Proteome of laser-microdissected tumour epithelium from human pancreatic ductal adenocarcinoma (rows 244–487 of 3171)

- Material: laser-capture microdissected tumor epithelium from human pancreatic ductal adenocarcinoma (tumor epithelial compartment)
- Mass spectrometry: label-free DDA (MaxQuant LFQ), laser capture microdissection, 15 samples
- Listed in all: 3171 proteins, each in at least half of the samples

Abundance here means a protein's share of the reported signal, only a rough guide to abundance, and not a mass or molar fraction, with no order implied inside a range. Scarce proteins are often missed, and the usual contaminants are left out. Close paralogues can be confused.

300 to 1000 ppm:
ACAA2 [P42765]; ACTR2 [P61160]; AKR1A1 [P14550]; ANP32A/ANP32D/ANP32CP [P39687]; ANXA10 [Q9UJ72]; ANXA7 [P20073]; APMAP [Q9HDC9]; ARCN1 [P48444]; ARF4 [P18085]; ARHGAP1 [Q07960]; ASPH [Q12797]; ATP1B1 [P05026].
ATP5F1C [P36542]; ATP5PO [P48047]; C4B [P0C0L5]; CA2 [P00918]; CAND1 [Q86VP6]; CAPN2 [P17655]; CAPNS1/CAPNS2 [P04632]; CBR1 [P16152]; CCT3 [P49368]; CCT4 [P50991]; CCT6A [P40227]; CCT7 [Q99832].
CCT8 [P50990]; CEACAM6 [P40199]; CFH/CFHR3 [P08603]; CGN [Q9P2M7]; CKMT1A [P12532]; CLU [P10909]; CNDP2 [Q96KP4]; COPB1 [P53618]; COX4I1 [P13073]; COX7A2 [P14406]; CP [P00450]; CRYZ [Q08257].
CS [O75390]; CSRP1 [P21291]; CTNNB1 [P35222]; CTTN [Q14247]; CYB5R3 [P00387]; DARS1 [P14868]; DCN [P07585]; DDAH1 [O94760]; DDOST [P39656]; DHX15 [O43143]; DLD [P09622]; DLST [P36957].
DNM2 [P50570]; DPYSL2 [Q16555]; DPYSL3/DPYS [Q14195]; DSG2 [Q14126]; DSTN [P60981]; ECHS1 [P30084]; EEF1B2 [P24534]; EFHD2 [Q96C19]; EIF2S3/EIF2S3B [P41091]; EIF3C/EIF3CL [Q99613]; EIF4G1/C7orf57 [Q04637]; EIF5A/EIF5AL1/EIF5A2 [P63241].
EMILIN1 [Q9Y6C2]; EML4 [Q9HC35]; EPHX1 [P07099]; EPPK1 [P58107]; EPRS1 [P07814]; ERLIN2 [O94905]; ERP29 [P30040]; ERP44 [Q9BS26]; ETFA [P13804]; ETFB [P38117]; FASN [P49327]; FBLN1 [P23142].
FGA [P02671]; GARS1 [P41250]; GFPT1 [Q06210]; GNAI2 [P04899]; GOLGB1 [Q14789]; GOT2 [P00505]; GSR [P00390]; H2AZ2/H2AZ1 [Q71UI9]; H3-3A/H3C15/H3C1/… [P84243]; HDLBP [Q00341]; HK1 [P19367]; HMGB1/HMGB1P1 [P09429].
HNRNPL [P14866]; HNRNPM [P52272]; HNRNPR [O43390]; HNRNPUL2 [Q1KMD3]; HSD17B4 [P51659]; HSPA4 [P34932]; IDH1 [O75874]; IDH2 [P48735]; IGHG2 [P01859]; IGHM [P01871]; IGLL5/IGLC1 [P0DOX8]; ILF2 [Q12905].
IMMT [Q16891]; IQGAP2 [Q13576]; ITGB4 [P16144]; ITPR3 [Q14573]; KIF5B/KIF5C/KIF5A [P33176]; KPNB1 [Q14974]; KTN1/MARF1 [Q86UP2]; LAMC1 [P11047]; LAP3 [P28838]; LCP1 [P13796]; LDHB [P07195]; LGALS3BP [Q08380].
LMAN1 [P49257]; LMAN2 [Q12907]; LRPPRC [P42704]; LRRC59 [Q96AG4]; MACROH2A2 [Q9P0M6]; MATR3 [P43243]; MIF [P14174]; MPO [P05164]; MT-CO2 [P00403]; MTHFD1 [P11586]; MUC5B [Q9HC84]; MYH11 [P35749].
MYO1C [O00159]; MYO6 [Q9UM54]; NAMPT [P43490]; NAPA/NAPB [P54920]; NNT [Q13423]; NPEPPS/NPEPPSL1 [P55786]; NPM1 [P06748]; NQO1 [P15559]; NUMA1 [Q14980]; PA2G4 [Q9UQ80]; PARK7 [Q99497]; PARP1 [P09874].
PCBP1 [Q15365]; PDXDC1/PDXDC2P [Q6P996]; PEX11B [O96011]; PFKP [Q01813]; PGAM5 [Q96HS1]; PGD [P52209]; PGM1 [P36871]; PHB2 [Q99623]; PLS3 [P13797]; PML [P29590]; PPA1 [Q15181]; PRDX2 [P32119].
PRDX4 [Q13162]; PRELP [P51888]; PRPF8 [Q6P2Q9]; PSMA6 [P60900]; PSMA7/PSMA8 [O14818]; PSME1 [Q06323]; PSME2 [Q9UL46]; RAB14 [P61106]; RAB2A [P61019]; RAB5C [P51148]; RAC1/RAC3 [P63000]; RALY [Q9UKM9].
RAN [P62826]; RBMX/RBMXL2/RBMXL3 [P38159]; RCN1 [Q15293]; RNH1 [P13489]; RNPEP [Q9H4A4]; RPL10A [P62906]; RPL13 [P26373]; RPL13A/RPL13AP3 [P40429]; RPL23A [P62750]; RPL27A [P46776]; RPL3 [P39023]; RPL30 [P62888].
RPL5 [P46777]; RPL6 [Q02878]; RPL9 [P32969]; RPS11 [P62280]; RPS12 [P25398]; RPS14 [P62263]; RPS15A [P62244]; RPS2 [P15880]; RPS20 [P60866]; RPS6 [P62753]; RTN4 [Q9NQC3]; SCP2 [P22307].
SDHA [P31040]; SEPTIN11 [Q9NVA2]; SEPTIN2 [Q15019]; SEPTIN7/SEPTIN14 [Q16181]; SERPINA3 [P01011]; SERPINB5 [P36952]; SFPQ [P23246]; SLC25A3 [Q00325]; SLC25A6 [P12236]; SLC4A2/SLC4A3 [P04920]; SNRNP200 [O75643]; SRSF1 [Q07955].
ST13 [P50502]; STAT1/STAT4 [P42224]; STIP1 [P31948]; SYNGR2 [O43760]; TCP1 [P17987]; TGFBI [Q15582]; TM9SF3 [Q9HD45]; TMED10 [P49755]; TMED9 [Q9BVK6]; TPM2 [P07951]; TRIM28 [Q13263]; TST [Q16762].
TYMP [P19971]; UGGT1 [Q9NYU2]; UGP2 [Q16851]; UQCRC1 [P31930]; UQCRC2 [P22695]; USO1 [O60763]; VARS1 [P26640]; VDAC3 [Q9Y277]; VPS35 [Q96QK1]; WDR1 [O75083]; YBX1/YBX2 [P67809]; YWHAG [P61981].
YWHAH [Q04917]; YWHAQ [P27348].

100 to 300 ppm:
CALU [O43852]; CCT2 [P78371]; CEACAM5 [P06731]; CMPK1 [P30085]; DDB1 [Q16531]; EIF4A3 [P38919]; FBL [P22087]; GOLM1 [Q8NBJ4]; GPD2 [P43304]; HLA-B [P01889]; HNRNPF [P52597]; HSD17B10 [Q99714]; IARS2 [Q9NSE4]; KARS1 [Q15046]; KHSRP [Q92945]; LMO7 [Q8WWI1]; MAPRE1 [Q15691].
NDUFS1 [P28331]; PEBP1 [P30086]; PSMB8 [P28062]; SEC31A [O94979]; SFXN3 [Q9BWM7]; SLC25A24 [Q6NUK1]; SRSF7 [Q16629]; SYNE2 [Q8WXH0]; TMPO [P42167].